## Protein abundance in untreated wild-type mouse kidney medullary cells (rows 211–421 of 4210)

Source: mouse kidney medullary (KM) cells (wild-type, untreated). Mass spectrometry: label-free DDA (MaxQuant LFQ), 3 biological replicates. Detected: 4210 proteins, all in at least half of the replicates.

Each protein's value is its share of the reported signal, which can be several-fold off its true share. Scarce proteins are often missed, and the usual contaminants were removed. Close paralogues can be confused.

| rank | symbol | amount (%) |
| --- | --- | --- |
| 211 | Ap2b1 | 0.1 |
| 212 | Ddb1 | 0.1 |
| 213 | Rps28 | 0.1 |
| 214 | Rpl28 | 0.1 |
| 215 | Eif4g1 | 0.1 |
| 216 | Pa2g4 | 0.1 |
| 217 | Ctnna1 | 0.1 |
| 218 | Ahcy | 0.1 |
| 219 | Rbm14 | 0.1 |
| 220 | Hnrnpc | 0.099 |
| 221 | Rpl30 | 0.097 |
| 222 | Fn1 | 0.096 |
| 223 | Pfn1 | 0.096 |
| 224 | Eif5a | 0.096 |
| 225 | Ppp1ca | 0.095 |
| 226 | Sdha | 0.095 |
| 227 | Hk2 | 0.094 |
| 228 | Mcm6 | 0.094 |
| 229 | Rps15a | 0.094 |
| 230 | Psmd2 | 0.094 |
| 231 | Paics | 0.093 |
| 232 | Calu | 0.093 |
| 233 | Rpl35a | 0.092 |
| 234 | Eif2s1 | 0.092 |
| 235 | H4c1 | 0.092 |
| 236 | Eif3c | 0.092 |
| 237 | Hsd17b4 | 0.091 |
| 238 | Ywhag | 0.091 |
| 239 | Rps5 | 0.091 |
| 240 | Uqcrc2 | 0.089 |
| 241 | Lrpprc | 0.089 |
| 242 | Gnb2 | 0.089 |
| 243 | Snu13 | 0.088 |
| 244 | Rpl21 | 0.087 |
| 245 | Ap2a2 | 0.087 |
| 246 | Rpl13a | 0.087 |
| 247 | Ddx17 | 0.087 |
| 248 | Acadl | 0.087 |
| 249 | Rps10 | 0.087 |
| 250 | Basp1 | 0.087 |
| 251 | Lonp1 | 0.085 |
| 252 | Rpl9 | 0.084 |
| 253 | Ywhab | 0.084 |
| 254 | Mcm7 | 0.083 |
| 255 | Srsf7 | 0.083 |
| 256 | Sf3b1 | 0.083 |
| 257 | St13 | 0.083 |
| 258 | Hdlbp | 0.082 |
| 259 | Mcm3 | 0.082 |
| 260 | Tpm3-rs7 | 0.082 |
| 261 | Rps17 | 0.082 |
| 262 | Erh | 0.082 |
| 263 | Smc3 | 0.082 |
| 264 | Rbbp7 | 0.081 |
| 265 | Ddx21 | 0.081 |
| 266 | Actc1/Actg2/Acta1/… | 0.081 |
| 267 | Ppl | 0.081 |
| 268 | Ptma | 0.08 |
| 269 | Coro1c | 0.079 |
| 270 | Sf3b2 | 0.079 |
| 271 | Prpf8 | 0.079 |
| 272 | Ywhaq | 0.078 |
| 273 | Rps14 | 0.078 |
| 274 | Ranbp2 | 0.078 |
| 275 | Cad | 0.078 |
| 276 | Prkcsh | 0.077 |
| 277 | Dync1h1 | 0.077 |
| 278 | Rps13 | 0.077 |
| 279 | Nsun2 | 0.077 |
| 280 | Srrt | 0.076 |
| 281 | Srsf6 | 0.076 |
| 282 | Hadhb | 0.076 |
| 283 | Anxa4 | 0.076 |
| 284 | Cat | 0.076 |
| 285 | Cbx3 | 0.075 |
| 286 | Srrm2 | 0.075 |
| 287 | Rbmxl1 | 0.074 |
| 288 | Atp5po | 0.074 |
| 289 | Ctsd | 0.074 |
| 290 | Syncrip | 0.074 |
| 291 | Mcm4 | 0.074 |
| 292 | Rpl10a | 0.073 |
| 293 | Lad1 | 0.073 |
| 294 | Eef1b | 0.073 |
| 295 | Dld | 0.073 |
| 296 | Rpl29 | 0.072 |
| 297 | Arpc1b | 0.072 |
| 298 | Actr3 | 0.072 |
| 299 | Lars1 | 0.072 |
| 300 | Uqcrc1 | 0.072 |
| 301 | Rps23 | 0.071 |
| 302 | Snrpd2 | 0.071 |
| 303 | Atp5f1c | 0.07 |
| 304 | Xrn2 | 0.07 |
| 305 | Gdi2 | 0.07 |
| 306 | Nolc1 | 0.07 |
| 307 | Rpl27a | 0.07 |
| 308 | Snrnp70 | 0.07 |
| 309 | Actn1 | 0.07 |
| 310 | H3c2 | 0.069 |
| 311 | Fus | 0.069 |
| 312 | Rpl36 | 0.069 |
| 313 | Cttn | 0.069 |
| 314 | Akr1b1 | 0.069 |
| 315 | Csnk2a1 | 0.069 |
| 316 | Elavl1 | 0.068 |
| 317 | Eif3l | 0.068 |
| 318 | Etfa | 0.068 |
| 319 | Arhgdia | 0.067 |
| 320 | Oxct1 | 0.067 |
| 321 | Ctnnd1 | 0.067 |
| 322 | Immt | 0.066 |
| 323 | H2ac20/Hist2h2aa1 | 0.066 |
| 324 | Pcbp1 | 0.066 |
| 325 | Rps25 | 0.066 |
| 326 | Taldo1 | 0.066 |
| 327 | Ruvbl2 | 0.066 |
| 328 | Raly | 0.066 |
| 329 | Rars1 | 0.066 |
| 330 | Pck2 | 0.065 |
| 331 | Snrpb/Snrpn | 0.065 |
| 332 | Iars1 | 0.065 |
| 333 | Trap1 | 0.065 |
| 334 | Mcm2 | 0.065 |
| 335 | Pdha1 | 0.065 |
| 336 | Dars1 | 0.065 |
| 337 | Rangap1 | 0.065 |
| 338 | Myef2 | 0.064 |
| 339 | Cox6b1 | 0.064 |
| 340 | Thrap3 | 0.064 |
| 341 | Psmd1 | 0.064 |
| 342 | Ssb | 0.064 |
| 343 | Kars1 | 0.064 |
| 344 | Krt20 | 0.064 |
| 345 | Impdh2 | 0.063 |
| 346 | Septin7 | 0.062 |
| 347 | Smc1a | 0.062 |
| 348 | Rps27 | 0.062 |
| 349 | Hsd17b10 | 0.061 |
| 350 | Upf1 | 0.061 |
| 351 | Gcn1 | 0.06 |
| 352 | Caprin1 | 0.06 |
| 353 | Hspb1 | 0.06 |
| 354 | Myl12b/Myl9 | 0.06 |
| 355 | Psma1 | 0.06 |
| 356 | Csde1 | 0.06 |
| 357 | Coro1b | 0.059 |
| 358 | Rcc2 | 0.059 |
| 359 | Rpl35 | 0.059 |
| 360 | Iqgap1 | 0.059 |
| 361 | Ruvbl1 | 0.059 |
| 362 | Rbbp4 | 0.058 |
| 363 | Rpl23 | 0.058 |
| 364 | Psma7 | 0.058 |
| 365 | Psmc2 | 0.058 |
| 366 | Tmpo | 0.058 |
| 367 | Rrbp1 | 0.058 |
| 368 | Rpl34 | 0.057 |
| 369 | Rps21 | 0.057 |
| 370 | Safb | 0.057 |
| 371 | Ddx39b | 0.057 |
| 372 | Psmc4 | 0.057 |
| 373 | Rplp1 | 0.056 |
| 374 | G3bp1 | 0.056 |
| 375 | Hdgf | 0.056 |
| 376 | Septin11 | 0.056 |
| 377 | Psat1 | 0.056 |
| 378 | Rps15 | 0.056 |
| 379 | Rpl31 | 0.056 |
| 380 | Ddx1 | 0.056 |
| 381 | Ogdh | 0.055 |
| 382 | Eif1/Eif1b | 0.055 |
| 383 | Eif3i | 0.055 |
| 384 | Slc25a3 | 0.055 |
| 385 | Lap3 | 0.055 |
| 386 | Abcf2 | 0.055 |
| 387 | Gstp1/Gstp2 | 0.055 |
| 388 | Prdx5 | 0.055 |
| 389 | Tjp2 | 0.054 |
| 390 | Psap | 0.054 |
| 391 | Lasp1 | 0.054 |
| 392 | Clic1 | 0.054 |
| 393 | Bclaf1 | 0.054 |
| 394 | Hadh | 0.054 |
| 395 | Eif3e | 0.053 |
| 396 | Rps29 | 0.053 |
| 397 | Lgals3 | 0.053 |
| 398 | Cap1 | 0.053 |
| 399 | Ppid | 0.053 |
| 400 | Rab11b/Rab11a | 0.053 |
| 401 | Tjp1 | 0.053 |
| 402 | Gls | 0.053 |
| 403 | Capzb | 0.053 |
| 404 | Gmps | 0.053 |
| 405 | Rpl36a | 0.053 |
| 406 | Rps20 | 0.053 |
| 407 | Eif3d | 0.053 |
| 408 | Tra2b | 0.053 |
| 409 | Sf3a1 | 0.053 |
| 410 | Eif4h | 0.053 |
| 411 | Gpi | 0.052 |
| 412 | Tcof1 | 0.052 |
| 413 | Eif3h | 0.052 |
| 414 | Capg | 0.052 |
| 415 | Ilf3 | 0.052 |
| 416 | Rps27a | 0.051 |
| 417 | Tuba1c | 0.051 |
| 418 | Idh3b | 0.051 |
| 419 | Tmsb10 | 0.051 |
| 420 | Rpl22 | 0.051 |
| 421 | Btf3 | 0.051 |